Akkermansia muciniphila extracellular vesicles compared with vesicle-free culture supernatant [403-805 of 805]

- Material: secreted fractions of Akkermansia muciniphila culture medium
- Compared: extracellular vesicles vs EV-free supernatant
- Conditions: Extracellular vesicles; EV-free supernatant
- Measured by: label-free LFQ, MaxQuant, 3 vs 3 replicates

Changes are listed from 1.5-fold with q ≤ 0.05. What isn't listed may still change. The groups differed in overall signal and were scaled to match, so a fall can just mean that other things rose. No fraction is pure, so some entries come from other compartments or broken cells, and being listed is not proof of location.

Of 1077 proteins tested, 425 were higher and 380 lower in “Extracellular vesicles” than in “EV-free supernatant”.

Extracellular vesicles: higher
gene,protein id,description,fold change
Amuc_0884,B2UQI2,DUF1009 domain-containing protein,5.2×
Amuc_0223,B2UMB7,Phosphomethylpyrimidine kinase,5.2×
Amuc_0126,B2ULS6,Uncharacterized protein,5.2×
rpmB,B2URC9,Large ribosomal subunit protein bL28,5.1×
Amuc_0523,B2UNZ1,KpsF/GutQ family protein,5.1×
Amuc_2058,B2UP97,Uncharacterized protein,5.1×
dnaX,B2URG8,DNA polymerase III subunit gamma/tau,5.1×
Amuc_2025,B2UP64,DEAD/DEAH box helicase domain protein,5.1×
Amuc_1530,B2ULG4,Uncharacterized protein,5×
rpmA,B2UNV3,Large ribosomal subunit protein bL27,5×
Amuc_0133,B2ULT3,ParB-like partition protein,5×
priA,B2ULA1,Primosomal protein N,5×
nadK,B2UQM1,NAD kinase,5×
Amuc_0465,B2UNJ1,Peptidase M23,4.9×
Amuc_1385,B2UKT6,Uncharacterized protein,4.9×
Amuc_1055,B2UQZ6,Methylenetetrahydrofolate reductase,4.9×
Amuc_1027,B2UQW8,ABC transporter related,4.9×
rsgA,B2UNU0,Small ribosomal subunit biogenesis GTPase RsgA,4.9×
Amuc_0842,B2UQE0,Zinc finger SWIM domain protein,4.9×
Amuc_1821,B2UN28,Putative SAM-dependent methyltransferase,4.9×
rplV,B2UMT4,Large ribosomal subunit protein uL22,4.8×
Amuc_1603,B2ULN6,DUF3472 domain-containing protein,4.8×
aroE,B2UNR8,Shikimate dehydrogenase (NADP(+)),4.8×
Amuc_0469,B2UNT7,GCN5-related N-acetyltransferase,4.8×
Amuc_1944,B2UNP1,6-phosphogluconate dehydrogenase NAD-binding,4.8×
Amuc_0073,B2ULC9,UBA/THIF-type NAD/FAD binding protein,4.6×
Amuc_1818,B2UN25,PUA domain containing protein,4.6×
Amuc_1053,B2UQZ4,"Outer membrane protein assembly complex, YaeT protein",4.6×
Amuc_1102,B2UR43,Uncharacterized protein,4.6×
Amuc_1977,B2UNS4,Methyltrans_SAM domain-containing protein,4.6×
Amuc_1413,B2UKW3,Capsular exopolysaccharide family,4.6×
Amuc_1401,B2UKV2,Hydrogenase expression/formation protein HypD,4.5×
Amuc_2160,B2UPT9,Uncharacterized protein,4.5×
Amuc_0669,B2UPX1,2-alkenal reductase,4.5×
Amuc_1017,B2UQV8,AB hydrolase-1 domain-containing protein,4.5×
Amuc_0535,B2UP03,Phosphoribosylformylglycinamidine synthase,4.5×
Amuc_0680,B2UPY2,Haloacid dehalogenase-like hydrolase,4.5×
der,B2UMV5,GTPase Der,4.4×
Amuc_2107,B2UPN8,PDZ domain-containing protein,4.3×
Amuc_1579,B2ULL2,Uncharacterized protein,4.3×
Amuc_1101,B2UR42,Cell division protein FtsA,4.3×
Amuc_0533,B2UP01,Uncharacterized protein,4.2×
Amuc_0552,B2UP20,Indole-3-glycerol-phosphate synthase,4.2×
rpsP,B2UMG5,Small ribosomal subunit protein bS16,4.1×
hldE,B2UNE1,Bifunctional protein HldE,4.1×
Amuc_0585,B2UPE5,Threonine ammonia-lyase,4.1×
Amuc_0965,B2UQR2,Tetratricopeptide repeat protein,4.1×
Amuc_0682,B2UPY4,OmpA/MotB domain protein,4.1×
uvrB,B2ULI9,UvrABC system protein B,4.1×
Amuc_0071,B2ULC7,Universal stress protein,4.1×
Amuc_1972,B2UNR9,Adenine DNA glycosylase,4×
Amuc_2017,B2UP56,Uncharacterized phage-associated protein-like protein,4×
queC,B2UN88,7-cyano-7-deazaguanine synthase,4×
Amuc_2153,B2UPT3,Uncharacterized protein,4×
Amuc_0918,B2UQL5,FolC bifunctional protein,4×
Amuc_0809,B2UQA7,Acetolactate synthase,3.9×
Amuc_0408,B2UND4,ABC transporter related,3.8×
Amuc_0174,B2ULX4,Uncharacterized protein,3.8×
Amuc_0514,B2UNY2,Peptidoglycan glycosyltransferase,3.8×
Amuc_0475,B2UNU3,Methyltransferase,3.8×
Amuc_1725,B2UMI7,Acyl-ACP thioesterase,3.8×
Amuc_0289,B2UMS5,PpiC-type peptidyl-prolyl cis-trans isomerase,3.8×
Amuc_0254,B2UME8,Xylose isomerase domain protein TIM barrel,3.8×
ftsA,B2ULV3,Cell division protein FtsA,3.8×
Amuc_1435,B2UKY4,UDP-glucose 6-dehydrogenase,3.8×
Amuc_0055,B2ULB2,ABC transporter related,3.7×
infB,B2UQQ3,Translation initiation factor IF-2,3.7×
Amuc_1454,B2UL03,Polymer-forming cytoskeletal protein,3.7×
Amuc_2037,B2UP76,Iron-sulfur cluster carrier protein,3.7×
Amuc_0211,B2UMA6,Uracil-DNA glycosylase superfamily,3.7×
lpxD,B2UND2,UDP-3-O-acylglucosamine N-acyltransferase,3.7×
Amuc_2020,B2UP59,LAO/AO transport system ATPase,3.6×
recA,B2UPW5,Protein RecA,3.6×
Amuc_0374,B2UNA1,DNA polymerase III subunit alpha,3.6×
Amuc_0176,B2ULX6,Peptidase S1 and S6 chymotrypsin/Hap,3.6×
rplW,B2UMT8,Large ribosomal subunit protein uL23,3.6×
rplU,B2UNV2,50S ribosomal protein L21,3.6×
Amuc_0984,B2UQS8,4Fe-4S ferredoxin iron-sulfur binding domain protein,3.6×
Amuc_0454,B2UNI0,SASA domain-containing protein,3.6×
Amuc_0468,B2UNT6,"Transcriptional regulator, DeoR family",3.5×
Amuc_1317,B2URQ6,Polymer-forming cytoskeletal protein,3.5×
Amuc_0442,B2UNG8,Glycosyl transferase group 1,3.5×
Amuc_1399,B2UKV0,Carbamoyltransferase,3.4×
Amuc_1768,B2UMN0,ApaG domain-containing protein,3.4×
Amuc_0191,B2UM86,DUF1573 domain-containing protein,3.4×
Amuc_1008,B2UQU9,Glycoside hydrolase family 31,3.4×
Amuc_0676,B2UPX8,3-deoxy-8-phosphooctulonate synthase,3.4×
Amuc_0612,B2UPH2,DNA polymerase III delta subunit,3.4×
Amuc_0098,B2ULP9,Fmu (Sun) domain protein,3.3×
Amuc_2178,B2UPV7,Amino-acid N-acetyltransferase,3.3×
Amuc_0099,B2ULQ0,"Phosphodiesterase, MJ0936 family",3.3×
Amuc_1633,B2UM09,Helicase ATP-dependent domain protein,3.3×
plsX,B2UMF9,Phosphate acyltransferase,3.3×
Amuc_1619,B2ULZ5,Ribosomal L11 methyltransferase,3.3×
Amuc_1060,B2UR01,Membrane-fusion protein-like protein,3.3×
Amuc_0531,B2UNZ9,GreA/GreB family elongation factor,3.3×
Amuc_0875,B2UQH3,Glycoside hydrolase family 16,3.3×
Amuc_1419,B2UKW9,TraB/GumN family protein,3.3×
hisF,B2UQA2,Imidazole glycerol phosphate synthase subunit HisF,3.3×
Amuc_1913,B2UNL0,Type I restriction enzyme R Protein,3.3×
rplC,B2UMU0,Large ribosomal subunit protein uL3,3.2×
rpsL,B2UMU4,Small ribosomal subunit protein uS12,3.2×
Amuc_0391,B2UNB8,Peptidase M23,3.2×
Amuc_0858,B2UQF6,Cyclic nucleotide-binding protein,3.2×
Amuc_1404,B2UKV4,Sel1 domain protein repeat-containing protein,3.2×
Amuc_0917,B2UQL4,Peptidase U32,3.1×
Amuc_1099,B2UR40,Uncharacterized protein,3.1×
Amuc_0360,B2UMZ3,Lipoprotein,3.1×
secA,B2UPV6,Protein translocase subunit SecA,3.1×
Amuc_1635,B2UM11,Thioredoxin domain-containing protein,3×
Amuc_0683,B2UPY5,DNA helicase,3×
bioA,B2UNW1,Adenosylmethionine-8-amino-7-oxononanoate aminotransferase,3×
Amuc_1549,B2ULI3,Cof-like hydrolase,3×
Amuc_0209,B2UMA4,"dTDP-glucose 4,6-dehydratase",3×
Amuc_1919,B2UNL6,Nucleotidyl transferase,2.9×
pyrR,B2ULR4,Bifunctional protein PyrR,2.9×
Amuc_1393,B2UKU4,8-amino-7-oxononanoate synthase,2.9×
Amuc_0378,B2UNA5,Redoxin domain protein,2.9×
Amuc_0748,B2UQ49,Riboflavin biosynthesis protein,2.8×
Amuc_2119,B2UPQ0,ATPase associated with various cellular activities AAA_3,2.8×
murE,B2UPL3,"UDP-N-acetylmuramoyl-L-alanyl-D-glutamate--2,6-diaminopimelate ligase",2.8×
trpB,B2ULG9,Tryptophan synthase beta chain,2.7×
Amuc_0977,B2UQS4,LysM domain-containing protein,2.7×
Amuc_0327,B2UMW1,Antitoxin SocA-like Panacea domain-containing protein,2.7×
Amuc_1834,B2UN41,Uncharacterized protein,2.7×
rplD,B2UMT9,50S ribosomal protein L4,2.7×
Amuc_1791,B2UMQ3,Peptidase S1 and S6 chymotrypsin/Hap,2.7×
truB,B2UQ50,tRNA pseudouridine synthase B,2.6×
Amuc_0283,B2UMR9,Uncharacterized protein,2.6×
Amuc_2155,B2UPT5,Uncharacterized protein,2.6×
rplN,B2UMS9,Large ribosomal subunit protein uL14,2.6×
Amuc_1386,B2UKT7,Dihydropteroate synthase,2.6×
bioD,B2UNC5,ATP-dependent dethiobiotin synthetase BioD,2.6×
Amuc_0561,B2UP28,Sun protein,2.6×
map,B2UQN2,Methionine aminopeptidase,2.6×
pfp,B2UM45,Pyrophosphate--fructose 6-phosphate 1-phosphotransferase,2.6×
Amuc_1945,B2UNP2,Uncharacterized protein,2.6×
rnc,B2UPF8,Ribonuclease 3,2.5×
clpP,B2UQZ2,ATP-dependent Clp protease proteolytic subunit,2.5×
Amuc_0966,B2UQR3,YkuD domain-containing protein,2.5×
Amuc_2012,B2UP51,"Transcriptional regulator, BadM/Rrf2 family",2.5×
Amuc_1775,B2UMN7,Aldo/keto reductase,2.5×
Amuc_1428,B2UKX7,Phosphate acetyltransferase,2.5×
Amuc_1072,B2UR13,UDP-galactopyranose mutase,2.5×
Amuc_2057,B2UP96,Thioredoxin domain-containing protein,2.5×
Amuc_1392,B2UKU3,Beta-ketoacyl synthase,2.5×
rsmI,B2UPG8,Ribosomal RNA small subunit methyltransferase I,2.5×
Amuc_0459,B2UNI5,"RNA polymerase, sigma-24 subunit, ECF subfamily",2.5×
Amuc_1964,B2UNR1,Homoserine dehydrogenase,2.4×
Amuc_1616,B2ULZ2,Polysaccharide deacetylase,2.4×
Amuc_1421,B2UKX1,Non-specific serine/threonine protein kinase,2.4×
Amuc_0090,B2ULP1,Hydroxymethylbilane synthase,2.4×
Amuc_2124,B2UPQ5,Nicotinate-nucleotide adenylyltransferase,2.4×
Amuc_2112,B2UPP3,Uncharacterized protein,2.4×
Amuc_1516,B2ULF0,Putative PAS/PAC sensor protein,2.4×
leuA,B2ULC1,2-isopropylmalate synthase,2.4×
Amuc_0971,B2UQR8,DNA helicase,2.3×
rplI,B2URE5,50S ribosomal protein L9,2.3×
Amuc_0896,B2UQJ4,Uroporphyrinogen III methylase,2.3×
Amuc_1868,B2UN71,Glycoside hydrolase family 57,2.3×
Amuc_1544,B2ULH8,Lipolytic protein G-D-S-L family,2.3×
rsmH,B2UPL0,Ribosomal RNA small subunit methyltransferase H,2.3×
Amuc_1268,B2URK8,L-serine dehydratase,2.3×
infC,B2UMJ5,Translation initiation factor IF-3,2.3×
tgt,B2UMR2,Queuine tRNA-ribosyltransferase,2.3×
Amuc_1194,B2URD4,DNA topoisomerase (ATP-hydrolyzing),2.3×
gyrB,B2URM5,DNA gyrase subunit B,2.2×
Amuc_0094,B2ULP5,Ribosomal protein S18,2.2×
Amuc_1574,B2ULK7,Putative tRNA (cytidine(34)-2-O)-methyltransferase,2.2×
Amuc_1504,B2UL52,AMP nucleosidase,2.2×
Amuc_1223,B2URG3,Orotidine-5-phosphate decarboxylase,2.2×
Amuc_1192,B2URD2,Mannose-1-phosphate guanylyltransferase (GDP),2.2×
pyrG,B2ULX0,CTP synthase,2.2×
Amuc_1917,B2UNL4,PfkB domain protein,2.2×
gpsA,B2UQ94,Glycerol-3-phosphate dehydrogenase,2.1×
rpsD,B2UNG3,Small ribosomal subunit protein uS4,2.1×
Amuc_0026,B2UL84,Glycosyl hydrolase family 98 putative carbohydrate-binding module domain-containing protein,2.1×
Amuc_0473,B2UNU1,Aspartyl protease,2.1×
Amuc_0467,B2UNT5,Nudix hydrolase domain-containing protein,2.1×
Amuc_0260,B2UMF4,Redoxin domain protein,2.1×
Amuc_0229,B2UMC3,Uncharacterized protein,2×
Amuc_0461,B2UNI7,PDZ/DHR/GLGF domain protein,2×
Amuc_1533,B2ULG7,Indole-3-glycerol-phosphate synthase,2×
proA,B2UNZ6,Gamma-glutamyl phosphate reductase,2×
thiM,B2UP55,Hydroxyethylthiazole kinase,1.9×
Amuc_1970,B2UNR7,Vitamin B12-dependent ribonucleotide reductase,1.9×
Amuc_0999,B2UQU2,Sigma 54 modulation protein/ribosomal protein S30EA,1.9×
rpsK,B2UNG4,30S ribosomal protein S11,1.9×
pheS,B2UP39,Phenylalanine--tRNA ligase alpha subunit,1.9×
nusA,B2UQQ4,Transcription termination/antitermination protein NusA,1.8×
fmt,B2UQR9,Methionyl-tRNA formyltransferase,1.8×
ligA,B2UL69,DNA ligase,1.7×
Amuc_0697,B2UPZ9,Beta-glucanase,1.7×
Amuc_0947,B2UQP4,Biotin/lipoyl attachment domain-containing protein,1.7×
Amuc_0909,B2UQK6,3-phosphate/5-hydroxy nucleic acid ligase,1.6×
Amuc_1443,B2UKZ2,Tetratricopeptide repeat protein,1.6×
thyA,B2UP71,Thymidylate synthase,1.6×
Amuc_0328,B2UMW2,AAA_23 domain-containing protein,1.6×

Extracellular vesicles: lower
gene name,protein id,name,fold change
glaB,B2UNU8,"Alpha-1,3-galactosidase B",12×
Amuc_1466,B2UL15,FAD linked oxidase domain protein,12×
ispF,B2URI3,"2-C-methyl-D-erythritol 2,4-cyclodiphosphate synthase",12×
Amuc_1187,B2URC7,Alpha-galactosidase,11×
Amuc_1689,B2UM63,Dihydrolipoyl dehydrogenase,11×
queF,B2UN89,NADPH-dependent 7-cyano-7-deazaguanine reductase,11×
bioB,B2UNW0,Biotin synthase,11×
rpe,B2UM28,Ribulose-phosphate 3-epimerase,11×
Amuc_1543,B2ULH7,Formate C-acetyltransferase,11×
Amuc_0721,B2UQ23,Fructose-bisphosphate aldolase,11×
Amuc_0576,B2UPD6,Peptidase M16 domain protein,11×
Amuc_0590,B2UPF0,ROK family protein,10×
Amuc_0816,B2UQB4,Beta sliding clamp,10×
gmd,B2URI9,"GDP-mannose 4,6-dehydratase",10×
Amuc_2014,B2UP53,Cysteine synthase,10×
gatB,B2UMA7,Aspartyl/glutamyl-tRNA(Asn/Gln) amidotransferase subunit B,10×
frr,B2UKL9,Ribosome-recycling factor,9.9×
Amuc_0372,B2UN99,Glutamate decarboxylase,9.8×
proC,B2UP30,Pyrroline-5-carboxylate reductase,9.5×
argS,B2UPU8,Arginine--tRNA ligase,9.4×
Amuc_1995,B2UP35,Tryptophanase,9×
purH,B2URE6,Bifunctional purine biosynthesis protein PurH,9×
Amuc_1507,B2UL55,Malonyl CoA-acyl carrier protein transacylase,8.9×
cysS,B2UQX2,Cysteine--tRNA ligase,8.9×
Amuc_1924,B2UNM1,Beta-N-acetylhexosaminidase,8.8×
Amuc_1961,B2UNQ8,Methionine synthase,8.6×
purD,B2UN65,Phosphoribosylamine--glycine ligase,8.5×
Amuc_0779,B2UQ78,Nuclease (SNase domain protein),8.4×
murF,B2UPL4,UDP-N-acetylmuramoyl-tripeptide--D-alanyl-D-alanine ligase,8.4×
Amuc_0268,B2UMG2,Histidine triad (HIT) protein,8.3×
Amuc_0200,B2UM95,Methylmalonyl-CoA epimerase,8.3×
mraZ,B2UPK9,Transcriptional regulator MraZ,8.2×
Amuc_0847,B2UQE5,Metal dependent phosphohydrolase,8.2×
aroB,B2URF8,3-dehydroquinate synthase,8.2×
Amuc_2038,B2UP77,PUR-alpha/beta/gamma DNA/RNA-binding,8×
Amuc_0709,B2UQ11,Probable transcriptional regulatory protein Amuc_0709,8×
Amuc_1294,B2URN3,Assimilatory sulfite reductase (NADPH),8×
Amuc_1911,B2UNK9,Iron-containing alcohol dehydrogenase,8×
Amuc_1271,B2URL1,GCN5-related N-acetyltransferase,7.9×
Amuc_0730,B2UQ32,ATP-grasp domain-containing protein,7.9×
Amuc_1489,B2UL38,GMP kinase,7.8×
Amuc_0147,B2ULU7,Thioredoxin domain,7.8×
fusA,B2UMU2,Elongation factor G,7.8×
Amuc_0281,B2UMR7,Histone family protein DNA-binding protein,7.6×
folD,B2UM17,Bifunctional protein FolD,7.5×
Amuc_0882,B2UQI0,Late embryogenesis abundant protein,7.1×
Amuc_2026,B2UP65,Beta-lactamase domain protein,7×
Amuc_0201,B2UM96,Carboxyl transferase,7×
Amuc_0431,B2UNF7,Pyruvate kinase,7×
Amuc_2118,B2UPP9,Nitrilase/cyanide hydratase and apolipoprotein N-acyltransferase,7×
Amuc_1940,B2UNN7,YbjN domain-containing protein,6.8×
Amuc_0530,B2UNZ8,Transketolase,6.8×
Amuc_1143,B2UR84,YD repeat protein,6.8×
dapA,B2UMF2,4-hydroxy-tetrahydrodipicolinate synthase,6.7×
Amuc_0799,B2UQ98,Pyruvate flavodoxin/ferredoxin oxidoreductase domain protein,6.6×
Amuc_1103,B2UR44,Glutamyl aminopeptidase,6.5×
Amuc_1220,B2URG0,Alpha-N-acetylglucosaminidase,6.3×
Amuc_2010,B2UP49,HNH Cas9-type domain-containing protein,6.3×
Amuc_1703,B2UM77,Ferritin,6.2×
Amuc_0463,B2UNI9,Phosphopantothenoylcysteine decarboxylase,6.1×
Amuc_0994,B2UQT7,3-oxoacyl-[acyl-carrier-protein] reductase,6.1×
leuB,B2UQ84,3-isopropylmalate dehydrogenase,6×
Amuc_1580,B2ULL3,Nucleoside-diphosphate kinase,6×
Amuc_1896,B2UNJ4,Histone family protein DNA-binding protein,5.9×
carB,B2UPH5,Carbamoyl-phosphate synthase large chain,5.8×
Amuc_1094,B2UR35,ROK family protein,5.8×
rsfS,B2UMY0,Ribosomal silencing factor RsfS,5.8×
Amuc_1462,B2UL11,Haloacid dehalogenase domain protein hydrolase,5.6×
Amuc_1974,B2UNS1,"Pyruvate, phosphate dikinase",5.6×
Amuc_0193,B2UM88,Cysteine desulfurase,5.5×
ilvC,B2URB8,Ketol-acid reductoisomerase (NADP(+)),5.5×
Amuc_0384,B2UNB1,Acetyltransferase,5.5×
Amuc_2103,B2UPN4,Methionine--tRNA ligase,5.5×
Amuc_1835,B2UN42,Exo-alpha-sialidase,5.3×
Amuc_0075,B2ULD1,PfkB domain protein,5.2×
Amuc_1054,B2UQZ5,Uncharacterized protein,5.2×
Amuc_0340,B2UMX3,CMP/dCMP deaminase zinc-binding,5.2×
Amuc_1531,B2ULG5,Anthranilate synthase,5×
purL,B2UP02,Phosphoribosylformylglycinamidine synthase subunit PurL,4.9×
serS,B2UPP6,Serine--tRNA ligase,4.9×
Amuc_0739,B2UQ40,Transferase hexapeptide repeat containing protein,4.8×
Amuc_0016,B2UL74,DUF4197 domain-containing protein,4.7×
Amuc_0790,B2UQ89,O-acetylhomoserine/O-acetylserine sulfhydrylase,4.7×
Amuc_1079,B2UR20,L-aspartate oxidase,4.7×
Amuc_0895,B2UQJ3,PepSY_like domain-containing protein,4.5×
Amuc_1309,B2URP8,Aldose 1-epimerase,4.4×
gatA,B2UMP4,Glutamyl-tRNA(Gln) amidotransferase subunit A,4.4×
Amuc_0953,B2UQQ0,Sulfatase,4.4×
Amuc_1756,B2UML8,Phosphoenolpyruvate-protein phosphotransferase,4.3×
lpxA,B2ULY0,Acyl-[acyl-carrier-protein]--UDP-N-acetylglucosamine O-acyltransferase,4.3×
alaS,B2UKT4,Alanine--tRNA ligase,4.2×
lysA,B2UQ22,Diaminopimelate decarboxylase,4.2×
metXA,B2ULH3,Homoserine O-acetyltransferase,4.2×
Amuc_0488,B2UNV6,FeS assembly protein SufB,4.2×
Amuc_1914,B2UNL1,Restriction modification system DNA specificity domain,4.2×
Amuc_1577,B2ULL0,"DNA-directed RNA polymerase, omega subunit",4×
Amuc_1763,B2UMM5,Pyridoxal phosphate homeostasis protein,4×
Amuc_0886,B2UQI4,Transketolase central region,3.9×
Amuc_0401,B2UNC8,Uncharacterized protein,3.9×
ddl,B2UPW3,D-alanine--D-alanine ligase,3.9×
Amuc_0333,B2UMW6,Chloramphenicol acetyltransferase,3.9×
hisG,B2UR48,ATP phosphoribosyltransferase,3.8×
Amuc_0694,B2UPZ6,HlyD family efflux transporter periplasmic adaptor subunit,3.8×
Amuc_1773,B2UMN5,DUF218 domain-containing protein,3.7×
Amuc_1321,B2UKM2,Alkyl hydroperoxide reductase/ Thiol specific antioxidant/ Mal allergen,3.7×
prfB,B2UMD9,Peptide chain release factor 2,3.7×
Amuc_1657,B2UM32,Carboxynorspermidine/carboxyspermidine decarboxylase,3.7×
Amuc_2031,B2UP70,Dihydrofolate reductase,3.7×
Amuc_1749,B2UML1,Aminotransferase,3.6×
Amuc_0792,B2UQ91,Radical SAM domain protein,3.6×
Amuc_1120,B2UR61,Glycosyl hydrolase,3.6×
Amuc_0898,B2UQJ6,DNA topoisomerase,3.6×
Amuc_1770,B2UMN2,"Transcriptional regulator, AsnC family",3.6×
Amuc_1631,B2UM07,Carboxyl-terminal protease,3.6×
Amuc_0267,B2UMG1,DUF177 domain-containing protein,3.6×
Amuc_1343,B2UKP4,DUF5117 domain-containing protein,3.6×
Amuc_1637,B2UM13,Alpha amylase catalytic region,3.5×
Amuc_0513,B2UNY1,Uncharacterized protein,3.5×
Amuc_1841,B2UN47,Thioredoxin domain,3.4×
glaA,B2UL12,"Alpha-1,3-galactosidase A",3.4×
Amuc_0738,B2UQ39,GMP synthase (glutamine-hydrolyzing),3.4×
Amuc_0476,B2UNU4,Uncharacterized protein,3.3×
Amuc_1774,B2UMN6,Glycine--tRNA ligase,3.3×
rimO,B2ULZ9,Ribosomal protein uS12 methylthiotransferase RimO,3.3×
Amuc_1361,B2UKR2,"Transcriptional regulator, XRE family",3.3×
pyrE,B2UPP1,Orotate phosphoribosyltransferase,3.3×
Amuc_1261,B2URK1,Putative glucose-6-phosphate 1-epimerase,3.2×
Amuc_0539,B2UP07,Glycoside hydrolase family 2 sugar binding,3.2×
Amuc_0625,B2UPI5,Exo-alpha-sialidase,3.2×
Amuc_0462,B2UNI8,Type II toxin-antitoxin system RelE/ParE family toxin,3.2×
Amuc_0224,B2UMB8,Uncharacterized protein,3.2×
Amuc_0489,B2UNV7,SufBD protein,3.1×
Amuc_0343,B2UMX6,Thiol:disulfide interchange protein-like protein,3.1×
Amuc_0097,B2ULP8,ROK family protein,3.1×
leuS,B2UM29,Leucine--tRNA ligase,3.1×
tuf,B2UQY9,Elongation factor Tu,3.1×
Amuc_1714,B2UMH6,Histidinol dehydrogenase,3×
Amuc_0165,B2ULW5,Twitching motility protein,3×
Amuc_0179,B2ULX9,"HAD-superfamily hydrolase, subfamily IA, variant 3",3×
Amuc_0627,B2UPI7,Peptidase M60 domain-containing protein,3×
Amuc_0030,B2UL88,APH domain-containing protein,3×
Amuc_0111,B2ULR2,"Dihydroorotase, multifunctional complex type",3×
Amuc_0186,B2UM81,Glycoside hydrolase family 95,2.9×
Amuc_1066,B2UR07,Uncharacterized protein,2.9×
menB,B2UMY4,"1,4-dihydroxy-2-naphthoyl-CoA synthase",2.9×
nnrD,B2URH2,ADP-dependent (S)-NAD(P)H-hydrate dehydratase,2.8×
atpD,B2UNX4,ATP synthase subunit beta,2.8×
kdsB,B2ULW9,3-deoxy-manno-octulosonate cytidylyltransferase,2.8×
Amuc_1753,B2UML5,Fe-S metabolism associated SufE,2.8×
Amuc_1119,B2UR60,Peptidase M43 pregnancy-associated plasma-A domain-containing protein,2.8×
Amuc_1438,B2UKY7,Glycosyl hydrolase family 98 putative carbohydrate binding module,2.7×
Amuc_0125,B2ULS5,Lipolytic protein G-D-S-L family,2.7×
Amuc_2054,B2UP93,C_GCAxxG_C_C family protein,2.6×
efp,B2UQH2,Elongation factor P,2.6×
Amuc_1642,B2UM18,Enoyl-[acyl-carrier-protein] reductase,2.6×
Amuc_1686,B2UM60,Beta-galactosidase,2.6×
Amuc_1870,B2UN73,Alpha-glucosidase,2.6×
Amuc_0072,B2ULC8,Metallophosphoesterase,2.6×
Amuc_1847,B2UN51,Deoxyguanosinetriphosphate triphosphohydrolase,2.5×
rplL,B2UQY3,Large ribosomal subunit protein bL12,2.5×
Amuc_0009,B2UL67,Bifunctional chorismate mutase/prephenate dehydratase,2.5×
Amuc_1196,B2URD6,DUF302 domain-containing protein,2.5×
tig,B2UQZ3,Trigger factor,2.5×
hldD,B2UQ57,ADP-L-glycero-D-manno-heptose-6-epimerase,2.5×
dtd,B2UQS5,D-aminoacyl-tRNA deacylase,2.5×
Amuc_1484,B2UL33,Thioredoxin domain-containing protein,2.4×
Amuc_1611,B2ULY7,Ferredoxin,2.3×
Amuc_1264,B2URK4,Polyprenyl synthetase,2.3×
Amuc_1242,B2URI2,Inositol-1-monophosphatase,2.3×
Amuc_1692,B2UM66,2-oxoglutarate dehydrogenase complex component E2,2.2×
Amuc_1597,B2ULN0,Polyprenyl synthetase,2.2×
Amuc_0678,B2UPY0,Organic solvent tolerance-like N-terminal domain-containing protein,2.2×
adk,B2UQN1,Adenylate kinase,2.2×
Amuc_1391,B2UKU2,Abhydrolase family protein,2.2×
Amuc_1757,B2UML9,"Phosphotransferase system, phosphocarrier protein HPr",2.2×
Amuc_1426,B2UKX5,Uncharacterized protein,2.2×
Amuc_1075,B2UR16,"ATP-dependent DNA helicase, RecQ family",2.1×
Amuc_0705,B2UQ07,2-oxoglutarate reductase,2.1×
Amuc_0007,B2UL65,GTP cyclohydrolase 1 type 2 homolog,2.1×
Amuc_1915,B2UNL2,Site-specific DNA-methyltransferase (adenine-specific),2.1×
Amuc_0527,B2UNZ5,Serine acetyltransferase,2.1×
sucD,B2UMH4,Succinate--CoA ligase,2×
Amuc_0057,B2ULB4,UvrB/UvrC protein,2×
Amuc_0140,B2ULU0,Tyrosine--tRNA ligase,2×
Amuc_0573,B2UPD3,3-5 exonuclease,2×
Amuc_0850,B2UQE8,"RNA methyltransferase, TrmA family",2×
Amuc_1587,B2ULM0,tRNA-dihydrouridine synthase,2×
atpA,B2UNX6,ATP synthase subunit alpha,2×
gcvT,B2UNH2,Aminomethyltransferase,2×
Amuc_1798,B2UN05,Aminotransferase class I and II,2×
Amuc_1928,B2UNM5,Periplasmic binding protein,2×
Amuc_0900,B2UQJ8,Uncharacterized protein,2×
Amuc_0116,B2ULR7,FAD dependent oxidoreductase,2×
rplY,B2UL21,Large ribosomal subunit protein bL25,2×
Amuc_2013,B2UP52,O-acetylhomoserine/O-acetylserine sulfhydrylase,1.9×
Amuc_0466,B2UNJ2,TPR repeat-containing protein,1.9×
Amuc_1816,B2UN23,Enolase C-terminal domain-containing protein,1.9×
Amuc_0777,B2UQ76,Short-chain dehydrogenase/reductase SDR,1.9×
Amuc_0695,B2UPZ7,Squalene cyclase C-terminal domain-containing protein,1.9×
Amuc_1618,B2ULZ4,"Riboflavin synthase, alpha subunit",1.9×
Amuc_2019,B2UP58,Beta-N-acetylhexosaminidase,1.8×
Amuc_1522,B2ULF6,Type III restriction protein res subunit,1.8×
asnS,B2UPZ1,Asparagine--tRNA ligase,1.8×
Amuc_0542,B2UP10,Siroheme decarboxylase,1.8×
Amuc_1495,B2UL44,3-dehydroquinate dehydratase,1.6×